TMEM109 Transmembrane protein 109 in Equus caballus

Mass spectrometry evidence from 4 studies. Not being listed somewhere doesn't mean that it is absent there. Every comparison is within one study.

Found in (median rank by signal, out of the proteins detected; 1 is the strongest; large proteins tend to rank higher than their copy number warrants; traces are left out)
- deep digital flexor tendon [#400 of 3900 (1 study)]
- superficial digital flexor tendon [#440 of 4600 (1 study)]
- common digital extensor tendon [#550 of 3800 (1 study)]
- left ventricle [#1400 of 4500 (1 study)]
- right atrium [#1500 of 4800 (1 study)]
- endometrium [#1200 of 2000 (1 study)]
- right ventricle [#1900 of 4600 (1 study)]
- left atrium [#1900 of 3800 (2 studies, 1800 to 2000)]